Delta-opioid receptor–APEX2 versus cytoplasmic GFP-APEX2 proximity labelling in human HEK293 cells

HEK293 cells stably expressing either the delta-opioid receptor (DOR) fused to the engineered peroxidase APEX2, or a freely cytoplasmic GFP-APEX2, were loaded with biotin-phenol. They were then treated with the opioid agonist DADLE, which drives the receptor into endosomes and on towards lysosomes. A brief pulse of hydrogen peroxide lets APEX2 tag proteins within roughly 20 nanometres with biotin, and these proteins were captured on streptavidin. Comparing the receptor construct with the cytoplasmic enzyme picks out proteins in the neighbourhood of the activated, internalised receptor.

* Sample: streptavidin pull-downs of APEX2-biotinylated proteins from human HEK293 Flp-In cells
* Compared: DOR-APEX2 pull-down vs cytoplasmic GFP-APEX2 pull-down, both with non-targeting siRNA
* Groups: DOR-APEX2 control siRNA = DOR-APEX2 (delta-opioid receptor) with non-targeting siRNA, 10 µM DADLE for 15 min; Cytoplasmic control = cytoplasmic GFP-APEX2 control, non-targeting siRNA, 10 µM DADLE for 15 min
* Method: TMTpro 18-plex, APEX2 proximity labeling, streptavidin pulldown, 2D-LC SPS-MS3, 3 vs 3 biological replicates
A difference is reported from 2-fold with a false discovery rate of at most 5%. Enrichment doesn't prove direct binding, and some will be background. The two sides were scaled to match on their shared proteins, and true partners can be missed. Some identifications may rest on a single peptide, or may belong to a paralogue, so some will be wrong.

Of 2572 proteins tested, 89 were enriched.

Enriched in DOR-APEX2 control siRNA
ADAM9 (Disintegrin and metalloproteinase domain-containing protein 9): 18-fold, 3/3 agree, q=0.01; SNX3 (Sorting nexin-3): 16-fold, 3/3 agree, q=1e-05; SNX12 (Sorting nexin-12): 9.7-fold, 3/3 agree, q=4e-06; VTI1B (Vesicle transport through interaction with t-SNAREs homolog 1B): 7.4-fold, 3/3 agree, q=2e-05; STX12 (Syntaxin-12): 6.4-fold, 3/3 agree, q=6e-06; RAB14 (Ras-related protein Rab-14): 5.4-fold, 3/3 agree, q=6e-06; VPS8 (Vacuolar protein sorting-associated protein 8 homolog): 5.1-fold, 3/3 agree, q=0.0001; RAB7A (Ras-related protein Rab-7a): 4.8-fold, 3/3 agree, q=4e-06; VPS29 (Vacuolar protein sorting-associated protein 29): 4.8-fold, 3/3 agree, q=4e-06; ECE1 (Endothelin-converting enzyme 1): 4.8-fold, 3/3 agree, q=3e-05; SORT1 (Sortilin): 4.7-fold, 3/3 agree, q=0.0001; NAPG (Gamma-soluble NSF attachment protein): 4.7-fold, 3/3 agree, q=4e-06; WDFY1 (WD repeat and FYVE domain-containing protein 1): 4.7-fold, 3/3 agree, q=1e-05; TGFBRAP1 (Transforming growth factor-beta receptor-associated protein 1): 4.5-fold, 3/3 agree, q=1e-05; WASHC2C (WASH complex subunit 2C): 4.5-fold, 3/3 agree, q=0.0002; SCAMP1 (Secretory carrier-associated membrane protein 1): 4.3-fold, 3/3 agree, q=1e-05; RPS6KC1 (Ribosomal protein S6 kinase delta-1): 4.2-fold, 3/3 agree, q=3e-05; BASP1 (Brain acid soluble protein 1): 4.1-fold, 3/3 agree, q=0.0001; ATP11C (Phospholipid-transporting ATPase IG): 4-fold, 3/3 agree, q=6e-06; VPS35 (Vacuolar protein sorting-associated protein 35): 3.8-fold, 3/3 agree, q=1e-05; SNX27 (Sorting nexin-27): 3.8-fold, 3/3 agree, q=4e-06; ATP6V1E1 (V-type proton ATPase subunit E 1): 3.7-fold, 3/3 agree, q=0.0001; EEA1 (Early endosome antigen 1): 3.5-fold, 3/3 agree, q=6e-06; VPS11 (Vacuolar protein sorting-associated protein 11 homolog): 3.5-fold, 3/3 agree, q=4e-05; TFRC (Transferrin receptor protein 1): 3.5-fold, 3/3 agree, q=6e-06; EHD1 (EH domain-containing protein 1): 3.4-fold, 3/3 agree, q=2e-05; ATP6V0A1 (V-type proton ATPase 116 kDa subunit a 1): 3.4-fold, 3/3 agree, q=4e-06; LAMTOR1 (Ragulator complex protein LAMTOR1): 3.3-fold, 3/3 agree, q=4e-05; WASH3P (Putative WAS protein family homolog 3): 3.3-fold, 3/3 agree, q=6e-06.
H2BC11 (Histone H2B type 1-J): 3.2-fold, 3/3 agree, q=0.005; GOPC (Golgi-associated PDZ and coiled-coil motif-containing protein): 3.2-fold, 3/3 agree, q=0.0005; WASHC2A (WASH complex subunit 2A): 3.1-fold, 3/3 agree, q=2e-05; ABCB1 (ATP-dependent translocase ABCB1): 3.1-fold, 3/3 agree, q=0.0002; STX7 (Syntaxin-7): 3.1-fold, 3/3 agree, q=0.0003; TOM1L2 (TOM1-like protein 2): 3.1-fold, 3/3 agree, q=3e-05; WASHC5 (WASH complex subunit 5): 3.1-fold, 3/3 agree, q=4e-06; FAM135A (Protein FAM135A): 2.9-fold, 3/3 agree, q=8e-05; VPS28 (Vacuolar protein sorting-associated protein 28 homolog): 2.9-fold, 3/3 agree, q=0.0004; RAB5B (Ras-related protein Rab-5B): 2.8-fold, 3/3 agree, q=0.0009; SNAP29 (Synaptosomal-associated protein 29): 2.8-fold, 3/3 agree, q=9e-05; FKBP15 (FK506-binding protein 15): 2.8-fold, 3/3 agree, q=3e-05; ZFYVE16 (Zinc finger FYVE domain-containing protein 16): 2.8-fold, 3/3 agree, q=0.0005; LNPEP (Leucyl-cystinyl aminopeptidase): 2.7-fold, 3/3 agree, q=8e-05; RAB9A (Ras-related protein Rab-9A): 2.7-fold, 3/3 agree, q=0.0001; FERRY3 (Ferry endosomal RAB5 effector complex subunit 3): 2.7-fold, 3/3 agree, q=0.0001; RBSN (Rabenosyn-5): 2.7-fold, 3/3 agree, q=1e-05; ZFYVE21 (Zinc finger FYVE domain-containing protein 21): 2.7-fold, 3/3 agree, q=3e-05; TBCK (TBC domain-containing protein kinase-like protein): 2.6-fold, 3/3 agree, q=2e-05; ANKIB1 (Ankyrin repeat and IBR domain-containing protein 1): 2.6-fold, 3/3 agree, q=0.0003; RAB5C (Ras-related protein Rab-5C): 2.6-fold, 3/3 agree, q=1e-05; H4C1 (Histone H4): 2.6-fold, 3/3 agree, q=0.04; RAB13 (Ras-related protein Rab-13): 2.5-fold, 3/3 agree, q=4e-05; RHOB (Rho-related GTP-binding protein RhoB): 2.5-fold, 3/3 agree, q=0.003; WASHC4 (WASH complex subunit 4): 2.5-fold, 3/3 agree, q=0.0001; CLINT1 (Clathrin interactor 1): 2.5-fold, 3/3 agree, q=0.0002; AP1AR (AP-1 complex-associated regulatory protein): 2.4-fold, 3/3 agree, q=0.0002; STX8 (Syntaxin-8): 2.4-fold, 3/3 agree, q=0.0005; EHD4 (EH domain-containing protein 4): 2.4-fold, 3/3 agree, q=2e-05.
PTPN23 (Tyrosine-protein phosphatase non-receptor type 23): 2.3-fold, 3/3 agree, q=2e-05; RHOA (Transforming protein RhoA): 2.3-fold, 3/3 agree, q=0.0001; STAM2 (Signal transducing adapter molecule 2): 2.3-fold, 3/3 agree, q=0.001; GGA1 (ADP-ribosylation factor-binding protein GGA1): 2.3-fold, 3/3 agree, q=0.0007; SCAMP3 (Secretory carrier-associated membrane protein 3): 2.2-fold, 3/3 agree, q=0.0004; SNX1 (Sorting nexin-1): 2.2-fold, 3/3 agree, q=0.0008; NCOA7 (Nuclear receptor coactivator 7): 2.2-fold, 3/3 agree, q=0.0003; VPS18 (Vacuolar protein sorting-associated protein 18 homolog): 2.2-fold, 3/3 agree, q=8e-05; RINL (Ras and Rab interactor-like protein): 2.2-fold, 3/3 agree, q=0.005; ATP7A (Copper-transporting ATPase 1): 2.2-fold, 3/3 agree, q=0.008; STAM (Signal transducing adapter molecule 1): 2.2-fold, 3/3 agree, q=5e-05; YES1 (Tyrosine-protein kinase Yes): 2.2-fold, 3/3 agree, q=0.02; ATP6V1B2 (V-type proton ATPase subunit B, brain isoform): 2.2-fold, 3/3 agree, q=0.0001; KIF16B (Kinesin-like protein KIF16B): 2.2-fold, 3/3 agree, q=3e-05; RAB10 (Ras-related protein Rab-10): 2.2-fold, 3/3 agree, q=0.0002; GLUD1 (Glutamate dehydrogenase 1, mitochondrial): 2.2-fold, 3/3 agree, q=0.0001; CTTN (Src substrate cortactin): 2.2-fold, 3/3 agree, q=0.0001; VPS45 (Vacuolar protein sorting-associated protein 45): 2.1-fold, 3/3 agree, q=3e-05; ZFYVE9 (Zinc finger FYVE domain-containing protein 9): 2.1-fold, 3/3 agree, q=0.0002; VPS33A (Vacuolar protein sorting-associated protein 33A): 2.1-fold, 3/3 agree, q=9e-05; ARRB2 (Beta-arrestin-2): 2.1-fold, 3/3 agree, q=0.0001; SCYL2 (SCY1-like protein 2): 2.1-fold, 3/3 agree, q=0.001; ANKFY1 (Rabankyrin-5): 2.1-fold, 3/3 agree, q=0.0002; CHMP4B (Charged multivesicular body protein 4b): 2.1-fold, 3/3 agree, q=5e-05; CCDC93 (Coiled-coil domain-containing protein 93): 2.1-fold, 3/3 agree, q=0.003; ATP6V1G1 (V-type proton ATPase subunit G 1): 2-fold, 3/3 agree, q=0.001; ARPC2 (Actin-related protein 2/3 complex subunit 2): 2-fold, 3/3 agree, q=5e-05; CLCN3 (H(+)/Cl(-) exchange transporter 3): 2-fold, 3/3 agree, q=0.0009; ATG9A (Autophagy-related protein 9A): 2-fold, 3/3 agree, q=0.0005.
IST1 (IST1 homolog): 2-fold, 3/3 agree, q=5e-05; NECTIN2 (Nectin-2): 2-fold, 3/3 agree, q=0.0002.

Proteins enriched near the receptor are dominated by endosomal sorting machinery. These include retromer and its sorting nexins (VPS29, VPS35, SNX3, SNX12, SNX27), WASH complex subunits, the Rab GTPases RAB5B, RAB7A and RAB14, EEA1, endosomal SNAREs (STX12, VTI1B), HOPS/CORVET components (VPS8, VPS11), ESCRT-associated proteins (STAM, PTPN23, IST1) and V-ATPase subunits. Proximity labelling reports neighbourhood rather than direct binding, and because the reference is a soluble cytoplasmic enzyme, part of the enrichment reflects membrane and endosomal location in general rather than receptor-specific partners.